Proteome of human LCLC-103H large cell lung carcinoma cells (heavy SILAC channel, no T cells) [1-325 of 3583]

LCLC-103H is a human large cell lung carcinoma line. The cells were labelled with heavy lysine and arginine and kept for four hours in medium-label medium without T cells. They were then lysed and mixed with unlabelled T cell lysate, and the heavy channel reports the tumor cells' proteins made before the switch.

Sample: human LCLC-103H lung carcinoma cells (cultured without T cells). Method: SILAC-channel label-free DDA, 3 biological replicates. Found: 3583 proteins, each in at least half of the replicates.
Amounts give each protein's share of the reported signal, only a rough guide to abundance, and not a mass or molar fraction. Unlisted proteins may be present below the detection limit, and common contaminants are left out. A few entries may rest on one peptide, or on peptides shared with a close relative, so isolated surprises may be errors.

- VIM, Vimentin: 4.6%
- ACTG1, Actin, cytoplasmic 2: 3%
- HSPD1, 60 kDa heat shock protein, mitochondrial: 1.9%
- HSPA5, Endoplasmic reticulum chaperone BiP: 1.6%
- AHNAK, Neuroblast differentiation-associated protein AHNAK: 1.5%
- HSP90AB1, Heat shock protein HSP 90-beta: 1.3%
- FLNA, Filamin-A: 1.1%
- PDIA3, Protein disulfide-isomerase A3: 1%
- PKM, Pyruvate kinase PKM: 1%
- HSPA1B/HSPA1A, Heat shock 70 kDa protein 1B: 0.93%
- ENO1, Alpha-enolase: 0.9%
- SPTAN1, Spectrin alpha chain, non-erythrocytic 1: 0.87%
- TUBB4B, Tubulin beta-4B chain: 0.85%
- LGALS1, Galectin-1: 0.81%
- GAPDH, Glyceraldehyde-3-phosphate dehydrogenase: 0.8%
- FLNB, Filamin-B: 0.79%
- EEF1A1/EEF1A1P5, Elongation factor 1-alpha 1: 0.78%
- PLEC, Plectin: 0.78%
- PPIA, Peptidyl-prolyl cis-trans isomerase A: 0.76%
- HSPA8, Heat shock cognate 71 kDa protein: 0.76%
- NPM1, Nucleophosmin: 0.75%
- ACTN4, Alpha-actinin-4: 0.74%
- MYH9, Myosin-9: 0.71%
- TPI1, Triosephosphate isomerase: 0.7%
- HSP90B1, Endoplasmin: 0.69%
- HSPA9, Stress-70 protein, mitochondrial: 0.64%
- ANXA2/ANXA2P2, Annexin A2: 0.61%
- CALR, Calreticulin: 0.6%
- P4HB, Protein disulfide-isomerase: 0.57%
- LMNA, Prelamin-A/C: 0.54%
- HNRNPA2B1, Heterogeneous nuclear ribonucleoproteins A2/B1: 0.51%
- NCL, Nucleolin: 0.48%
- TUBA1B, Tubulin alpha-1B chain: 0.48%
- HNRNPK, Heterogeneous nuclear ribonucleoprotein K: 0.45%
- HSPE1, 10 kDa heat shock protein, mitochondrial: 0.45%
- HSP90AA1, Heat shock protein HSP 90-alpha: 0.45%
- H4C1, Histone H4: 0.44%
- TAGLN2, Transgelin-2: 0.43%
- PGK1, Phosphoglycerate kinase 1: 0.42%
- TPM1, Tropomyosin alpha-1 chain: 0.4%
- ACTN1, Alpha-actinin-1: 0.38%
- VCL, Vinculin: 0.38%
- EEF2, Elongation factor 2: 0.35%
- KRT18, Keratin, type I cytoskeletal 18: 0.34%
- CFL1, Cofilin-1: 0.34%
- PRDX1, Peroxiredoxin-1: 0.33%
- H2BC14/H2BC15/H2BC9/…, Histone H2B type 1-M: 0.33%
- PDIA6, Protein disulfide-isomerase A6: 0.33%
- YWHAZ, 14-3-3 protein zeta/delta: 0.32%
- ATP5F1B, ATP synthase F(1) complex subunit beta, mitochondrial: 0.32%
- TKT, Transketolase: 0.31%
- CANX, Calnexin: 0.31%
- SPTBN1, Spectrin beta chain, non-erythrocytic 1: 0.31%
- STIP1, Stress-induced-phosphoprotein 1: 0.3%
- HSPB1, Heat shock protein beta-1: 0.29%
- VCP, Transitional endoplasmic reticulum ATPase: 0.28%
- FLNC, Filamin-C: 0.28%
- HNRNPF, Heterogeneous nuclear ribonucleoprotein F: 0.27%
- ATP5F1A, ATP synthase F(1) complex subunit alpha, mitochondrial: 0.26%
- ALDOA, Fructose-bisphosphate aldolase A: 0.26%
- RPLP2, Large ribosomal subunit protein P2: 0.26%
- CLTC, Clathrin heavy chain 1: 0.26%
- FASN, Fatty acid synthase: 0.25%
- PSME1, Proteasome activator complex subunit 1: 0.25%
- YWHAE, 14-3-3 protein epsilon: 0.24%
- LDHA, L-lactate dehydrogenase A chain: 0.24%
- MSN, Moesin: 0.24%
- PRKCSH, Glucosidase 2 subunit beta: 0.24%
- ACTC1/ACTA1, Actin, alpha cardiac muscle 1: 0.23%
- CCT2, T-complex protein 1 subunit beta: 0.23%
- LDHB, L-lactate dehydrogenase B chain: 0.23%
- BASP1, Brain acid soluble protein 1: 0.23%
- PARK7, Parkinson disease protein 7: 0.22%
- SOD1, Superoxide dismutase [Cu-Zn]: 0.21%
- UBA1, Ubiquitin-like modifier-activating enzyme 1: 0.21%
- RPS12, Small ribosomal subunit protein eS12: 0.2%
- SLC25A6, ADP/ATP translocase 3: 0.2%
- KPNB1, Importin subunit beta-1: 0.2%
- TPM4, Tropomyosin alpha-4 chain: 0.2%
- AKAP12, A-kinase anchor protein 12: 0.2%
- PDIA4, Protein disulfide-isomerase A4: 0.2%
- TUBB2B, Tubulin beta-2B chain: 0.2%
- MAP4, Microtubule-associated protein 4: 0.2%
- HNRNPU, Heterogeneous nuclear ribonucleoprotein U: 0.2%
- HNRNPA3, Heterogeneous nuclear ribonucleoprotein A3: 0.19%
- KTN1, Kinectin: 0.19%
- MDH2, Malate dehydrogenase, mitochondrial: 0.19%
- ANXA5, Annexin A5: 0.19%
- TXNDC5, Thioredoxin domain-containing protein 5: 0.19%
- HSPA4, Heat shock 70 kDa protein 4: 0.19%
- HNRNPH1, Heterogeneous nuclear ribonucleoprotein H: 0.19%
- HNRNPD, Heterogeneous nuclear ribonucleoprotein D0: 0.18%
- TUFM, Elongation factor Tu, mitochondrial: 0.18%
- SOD2, Superoxide dismutase [Mn], mitochondrial: 0.18%
- PFN1, Profilin-1: 0.18%
- CLIC1, Chloride intracellular channel protein 1: 0.18%
- CCT5, T-complex protein 1 subunit epsilon: 0.18%
- TLN1, Talin-1: 0.18%
- HLA-A, HLA class I histocompatibility antigen, A alpha chain: 0.17%
- PCBP1, Poly(rC)-binding protein 1: 0.17%
- HNRNPM, Heterogeneous nuclear ribonucleoprotein M: 0.17%
- PPIB, Peptidyl-prolyl cis-trans isomerase B: 0.17%
- HYOU1, Hypoxia up-regulated protein 1: 0.17%
- CNN3, Calponin-3: 0.17%
- EIF5A/EIF5AL1, Eukaryotic translation initiation factor 5A-1: 0.17%
- TCP1, T-complex protein 1 subunit alpha: 0.17%
- YWHAQ, 14-3-3 protein theta: 0.16%
- XRCC5, X-ray repair cross-complementing protein 5: 0.16%
- PRDX6, Peroxiredoxin-6: 0.16%
- H1-4, Histone H1.4: 0.16%
- CCT3, T-complex protein 1 subunit gamma: 0.16%
- H1-5, Histone H1.5: 0.16%
- PRKDC, DNA-dependent protein kinase catalytic subunit: 0.16%
- TPR, Nucleoprotein TPR: 0.16%
- PSAP, Prosaposin: 0.16%
- TUBB, Tubulin beta chain: 0.16%
- EZR, Ezrin: 0.16%
- CCT8, T-complex protein 1 subunit theta: 0.16%
- CKAP4, Cytoskeleton-associated protein 4: 0.16%
- VDAC1, Non-selective voltage-gated ion channel VDAC1: 0.15%
- XRCC6, X-ray repair cross-complementing protein 6: 0.15%
- LRRC59, Leucine-rich repeat-containing protein 59: 0.15%
- DYNC1H1, Cytoplasmic dynein 1 heavy chain 1: 0.15%
- PDLIM1, PDZ and LIM domain protein 1: 0.15%
- RPLP1, Large ribosomal subunit protein P1: 0.15%
- MYL6, Myosin light polypeptide 6: 0.14%
- EIF4A1, Eukaryotic initiation factor 4A-I: 0.14%
- PHB1, Prohibitin 1: 0.14%
- H3C1/H3C15/H3-5, Histone H3.1: 0.14%
- PLIN3, Perilipin-3: 0.14%
- EEF1D, Elongation factor 1-delta: 0.13%
- SET, Protein SET: 0.13%
- LMNB1, Lamin-B1: 0.13%
- CCT4, T-complex protein 1 subunit delta: 0.13%
- ATP1A1, Sodium/potassium-transporting ATPase subunit alpha-1: 0.13%
- YWHAB, 14-3-3 protein beta/alpha: 0.13%
- LRPPRC, Leucine-rich PPR motif-containing protein, mitochondrial: 0.13%
- SFPQ, Splicing factor, proline- and glutamine-rich: 0.13%
- FUS, RNA-binding protein FUS: 0.13%
- ACTB, Actin, cytoplasmic 1: 0.13%
- HINT1, Adenosine 5'-monophosphoramidase HINT1: 0.13%
- CCT6A, T-complex protein 1 subunit zeta: 0.13%
- IQGAP1, Ras GTPase-activating-like protein IQGAP1: 0.13%
- TXN, Thioredoxin: 0.12%
- CALU, Calumenin: 0.12%
- FKBP3, Peptidyl-prolyl cis-trans isomerase FKBP3: 0.12%
- ITGB1, Integrin beta-1: 0.12%
- RPSA, Small ribosomal subunit protein uS2: 0.12%
- C1QBP, Complement component 1 Q subcomponent-binding protein, mitochondrial: 0.12%
- GANAB, Neutral alpha-glucosidase AB: 0.12%
- PTGES3, Prostaglandin E synthase 3: 0.12%
- TPM3, Tropomyosin alpha-3 chain: 0.12%
- NAP1L1, Nucleosome assembly protein 1-like 1: 0.12%
- PRDX3, Thioredoxin-dependent peroxide reductase, mitochondrial: 0.12%
- KHSRP, Far upstream element-binding protein 2: 0.12%
- SYNCRIP, Heterogeneous nuclear ribonucleoprotein Q: 0.12%
- CD44, CD44 antigen: 0.12%
- IGF2R, Cation-independent mannose-6-phosphate receptor: 0.11%
- YBX1, Y-box-binding protein 1: 0.11%
- EEF1B2, Elongation factor 1-beta: 0.11%
- PSMA5, Proteasome subunit alpha type-5: 0.11%
- HSPA6, Heat shock 70 kDa protein 6: 0.11%
- HSPH1, Heat shock protein 105 kDa: 0.11%
- HMGB1/HMGB1P1, High mobility group protein B1: 0.11%
- CTSB, Cathepsin B: 0.11%
- CCT7, T-complex protein 1 subunit eta: 0.11%
- DHX9, ATP-dependent RNA helicase A: 0.11%
- SSBP1, Single-stranded DNA-binding protein, mitochondrial: 0.11%
- MYL12A/MYL12B, Myosin regulatory light chain 12A: 0.11%
- NME2, Nucleoside diphosphate kinase B: 0.1%
- MARCKS, Myristoylated alanine-rich C-kinase substrate: 0.1%
- PTBP1, Polypyrimidine tract-binding protein 1: 0.1%
- SRSF1, Serine/arginine-rich splicing factor 1: 0.1%
- TUBB8/TUBB8B, Tubulin beta-8 chain: 0.1%
- SSB, Lupus La protein: 0.097%
- FUBP1, Far upstream element-binding protein 1: 0.097%
- HNRNPC, Heterogeneous nuclear ribonucleoproteins C1/C2: 0.097%
- RPS21, Small ribosomal subunit protein eS21: 0.097%
- SRSF3, Serine/arginine-rich splicing factor 3: 0.096%
- CSE1L, Exportin-2: 0.096%
- CALM3/CALM2/CALM1, Calmodulin-3: 0.095%
- MCAM, Cell surface glycoprotein MUC18: 0.095%
- ILF3, Interleukin enhancer-binding factor 3: 0.094%
- PABPC1, Polyadenylate-binding protein 1: 0.094%
- PPA1, Inorganic pyrophosphatase: 0.094%
- S100A11, Protein S100-A11: 0.094%
- HNRNPDL, Heterogeneous nuclear ribonucleoprotein D-like: 0.094%
- AK2, Adenylate kinase 2, mitochondrial: 0.094%
- G3BP1, Ras GTPase-activating protein-binding protein 1: 0.093%
- ERP29, Endoplasmic reticulum resident protein 29: 0.093%
- SPANXB1, Sperm protein associated with the nucleus on the X chromosome B1: 0.093%
- DDX39B, Spliceosome RNA helicase DDX39B: 0.092%
- ICAM1, Intercellular adhesion molecule 1: 0.092%
- RPS3, Small ribosomal subunit protein uS3: 0.091%
- NONO, Non-POU domain-containing octamer-binding protein: 0.09%
- CTSD, Cathepsin D: 0.087%
- RACK1, Small ribosomal subunit protein RACK1: 0.087%
- EPB41L2, Band 4.1-like protein 2: 0.086%
- TMSB4X, Thymosin beta-4: 0.086%
- CAP1, Adenylyl cyclase-associated protein 1: 0.086%
- CAPG, Macrophage-capping protein: 0.085%
- SND1, Staphylococcal nuclease domain-containing protein 1: 0.085%
- PGAM1, Phosphoglycerate mutase 1: 0.084%
- TMSB10, Thymosin beta-10: 0.084%
- SFN, 14-3-3 protein sigma: 0.084%
- GOT2, Aspartate aminotransferase, mitochondrial: 0.083%
- LASP1, LIM and SH3 domain protein 1: 0.083%
- RAN, GTP-binding nuclear protein Ran: 0.082%
- HLA-H, Putative HLA class I histocompatibility antigen, alpha chain H: 0.081%
- RRBP1, Ribosome-binding protein 1: 0.081%
- DBI, Acyl-CoA-binding protein: 0.081%
- NASP, Nuclear autoantigenic sperm protein: 0.081%
- SF3B2, Splicing factor 3B subunit 2: 0.08%
- IDH1, Isocitrate dehydrogenase [NADP] cytoplasmic: 0.08%
- HNRNPL, Heterogeneous nuclear ribonucleoprotein L: 0.079%
- TOMM70, Mitochondrial import receptor subunit TOM70: 0.079%
- GSTP1, Glutathione S-transferase P: 0.079%
- RCN1, Reticulocalbin-1: 0.079%
- MATR3, Matrin-3: 0.078%
- TPT1, Translationally-controlled tumor protein: 0.078%
- EEA1, Early endosome antigen 1: 0.078%
- CYCS, Cytochrome c: 0.078%
- EEF1G, Elongation factor 1-gamma: 0.078%
- GDI2, Rab GDP dissociation inhibitor beta: 0.078%
- GLO1, Lactoylglutathione lyase: 0.077%
- PHGDH, D-3-phosphoglycerate dehydrogenase: 0.077%
- PSMC3, 26S proteasome regulatory subunit 6A: 0.075%
- MIF, Macrophage migration inhibitory factor: 0.075%
- RPS19, Small ribosomal subunit protein eS19: 0.075%
- EIF4H, Eukaryotic translation initiation factor 4H: 0.075%
- PUDP, Pseudouridine-5'-phosphatase: 0.074%, detected in 2 of 3
- MYL6B, Myosin light chain 6B: 0.074%
- HADHA, Trifunctional enzyme subunit alpha, mitochondrial: 0.074%
- S100A10, Protein S100-A10: 0.074%
- SNRNP200, U5 small nuclear ribonucleoprotein 200 kDa helicase: 0.073%
- CT47A1, Cancer/testis antigen 47A: 0.073%
- ALYREF, THO complex subunit 4: 0.073%
- TSPY3/TSPY2/TSPY10/…, Testis-specific Y-encoded protein 3: 0.072%
- RPL4, Large ribosomal subunit protein uL4: 0.071%
- B2M, Beta-2-microglobulin: 0.071%
- ATIC, Bifunctional purine biosynthesis protein ATIC: 0.071%
- PPP2R1A, Serine/threonine-protein phosphatase 2A 65 kDa regulatory subunit A alpha isoform: 0.071%
- SHMT2, Serine hydroxymethyltransferase, mitochondrial: 0.071%
- PA2G4, Proliferation-associated protein 2G4: 0.07%
- RBM3, RNA-binding protein 3: 0.07%
- SLC25A5, ADP/ATP translocase 2: 0.07%
- BANF1, Barrier-to-autointegration factor: 0.07%
- LMAN1, Protein ERGIC-53: 0.069%
- IPO5, Importin-5: 0.069%
- RPS3A, Small ribosomal subunit protein eS1: 0.069%
- PSMC6, 26S proteasome regulatory subunit 10B: 0.069%
- RPLP0/RPLP0P6, Large ribosomal subunit protein uL10: 0.069%
- CYB5B, Cytochrome b5 type B: 0.069%
- PDLIM4, PDZ and LIM domain protein 4: 0.068%
- PRDX5, Peroxiredoxin-5, mitochondrial: 0.067%
- VDAC2, Non-selective voltage-gated ion channel VDAC2: 0.067%
- YWHAG, 14-3-3 protein gamma: 0.067%
- FUBP3, Far upstream element-binding protein 3: 0.066%
- ERH, Enhancer of rudimentary homolog: 0.066%
- CALD1, Caldesmon: 0.066%
- PFKP, ATP-dependent 6-phosphofructokinase, platelet type: 0.066%
- PHB2, Prohibitin-2: 0.065%
- HLA-B, HLA class I histocompatibility antigen, B alpha chain: 0.065%
- SERBP1, SERPINE1 mRNA-binding protein 1: 0.065%
- ZYX, Zyxin: 0.065%
- GOLGA2, Golgin subfamily A member 2: 0.065%
- EFTUD2, 116 kDa U5 small nuclear ribonucleoprotein component: 0.064%
- HSD17B10, 3-hydroxyacyl-CoA dehydrogenase type-2: 0.064%
- ANP32A, Acidic leucine-rich nuclear phosphoprotein 32 family member A: 0.064%
- ATP2A2, Sarcoplasmic/endoplasmic reticulum calcium ATPase 2: 0.064%
- IDH3A, Isocitrate dehydrogenase [NAD] subunit alpha, mitochondrial: 0.064%
- RARS1, Arginine--tRNA ligase, cytoplasmic: 0.064%
- PSMD2, 26S proteasome non-ATPase regulatory subunit 2: 0.064%
- RPS5, Small ribosomal subunit protein uS7: 0.063%
- AKR1B1, Aldo-keto reductase family 1 member B1: 0.063%
- ACADVL, Very long-chain specific acyl-CoA dehydrogenase, mitochondrial: 0.062%
- RMND1, Required for meiotic nuclear division protein 1 homolog: 0.062%, detected in 2 of 3
- ATP5PD, ATP synthase peripheral stalk subunit d, mitochondrial: 0.062%
- WDR1, WD repeat-containing protein 1: 0.062%
- SRRM2, Serine/arginine repetitive matrix protein 2: 0.062%
- RHOA, Transforming protein RhoA: 0.061%
- SUB1, Activated RNA polymerase II transcriptional coactivator p15: 0.061%
- PCK2, Phosphoenolpyruvate carboxykinase [GTP], mitochondrial: 0.06%
- SNAP23, Synaptosomal-associated protein 23: 0.06%
- CLIC4, Chloride intracellular channel protein 4: 0.06%
- RPL5, Large ribosomal subunit protein uL18: 0.06%
- ILF2, Interleukin enhancer-binding factor 2: 0.06%
- BAG2, BAG family molecular chaperone regulator 2: 0.059%
- PCNA, Proliferating cell nuclear antigen: 0.059%
- SLC3A2, Amino acid transporter heavy chain SLC3A2: 0.059%
- EPRS1, Bifunctional glutamate/proline--tRNA ligase: 0.059%
- RPS28, Small ribosomal subunit protein eS28: 0.058%
- FKBP10, Peptidyl-prolyl cis-trans isomerase FKBP10: 0.058%
- BTF3, Transcription factor BTF3: 0.058%
- TXNRD1, Thioredoxin reductase 1, cytoplasmic: 0.058%
- RPL12, Large ribosomal subunit protein uL11: 0.057%
- COX5A, Cytochrome c oxidase subunit 5A, mitochondrial: 0.057%
- RBBP7, Histone-binding protein RBBP7: 0.057%
- FKBP4, Peptidyl-prolyl cis-trans isomerase FKBP4: 0.057%
- CNN1, Calponin-1: 0.057%
- NT5E, 5'-nucleotidase: 0.057%
- UQCRC1, Cytochrome b-c1 complex subunit 1, mitochondrial: 0.056%
- UTS2, Urotensin-2: 0.056%
- HLA-E, HLA class I histocompatibility antigen, alpha chain E: 0.056%
- PEBP1, Phosphatidylethanolamine-binding protein 1: 0.056%
- RPS4X, Small ribosomal subunit protein eS4, X isoform: 0.056%
- RNH1, Ribonuclease inhibitor: 0.055%
- CAVIN1, Caveolae-associated protein 1: 0.055%
- RPL6, Large ribosomal subunit protein eL6: 0.055%
- PRDX4, Peroxiredoxin-4: 0.055%
- CNN2, Calponin-2: 0.055%
- NPC2, NPC intracellular cholesterol transporter 2: 0.055%
- RTN4, Reticulon-4: 0.055%
- DARS1, Aspartate--tRNA ligase, cytoplasmic: 0.054%
- NUCB1, Nucleobindin-1: 0.054%
- FDPS, Farnesyl pyrophosphate synthase: 0.054%
- LMAN2, Vesicular integral-membrane protein VIP36: 0.054%
- HUWE1, E3 ubiquitin-protein ligase HUWE1: 0.054%
- TASP1, Threonine aspartase 1: 0.054%
- RAB11B, Ras-related protein Rab-11B: 0.053%
- CTNNA1, Catenin alpha-1: 0.053%
- MANF, Mesencephalic astrocyte-derived neurotrophic factor: 0.053%
- RBBP4, Histone-binding protein RBBP4: 0.053%
- BSG, Basigin: 0.052%
- DDX5, Probable ATP-dependent RNA helicase DDX5: 0.052%

Vimentin is the top protein and galectin-1 ranks high, while keratin 18 falls further down. Together these point to a more mesenchymal character than typical adenocarcinoma lines.